Drosophila melanogaster Opa1 Dynamin-like 120 kDa protein, form S1

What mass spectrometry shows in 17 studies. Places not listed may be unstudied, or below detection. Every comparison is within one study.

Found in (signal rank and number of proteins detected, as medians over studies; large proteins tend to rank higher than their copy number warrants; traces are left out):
S2R+ cells  #260 of 4200 (1 study)
flight muscle  #290 of 2200 (1 study)
testis  #1000 of 5700 (1 study)
head  #980 of 5100 (2 studies, 790 to 1200)
prepupa  #1400 of 6900 (1 study)
whole body  #1100 of 4300 (2 studies)
larva  #1300 of 5100 (2 studies, 980 to 1500)
embryo  #730 of 1600 (1 study)
midgut  #950 of 1900 (2 studies, 870 to 1000)

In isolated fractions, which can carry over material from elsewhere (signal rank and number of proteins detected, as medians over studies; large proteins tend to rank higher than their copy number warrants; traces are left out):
S2 cells, lipid droplets  #85 of 4100 (1 study)
brain, mitochondria  #310 of 2000 (1 study)
L2-4 cells, chromatin  #500 of 3400 (1 study)
embryo, nucleus  #650 of 3600 (1 study)
L2-4 cells, final pellet  #760 of 3300 (1 study)
L2-4 cells, soluble nuclear extract  #820 of 3800 (1 study)
Kc167 cells, nucleus  #820 of 3600 (1 study)
L2-4 cells, membranes  #910 of 3900 (1 study)

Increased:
fat body of third instar Drosophila melanogaster larvae | POLγ exonuclease-deficient mtDNA mutator vs tamas wild-type control | 1.7x (n=4)

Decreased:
indirect flight muscles of adult Drosophila melanogaster | salm knockdown vs wild type | 1.6x (n=2)

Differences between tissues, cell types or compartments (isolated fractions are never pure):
Drosophila melanogaster | jump muscle vs flight muscle | 3.1x lower (n=2)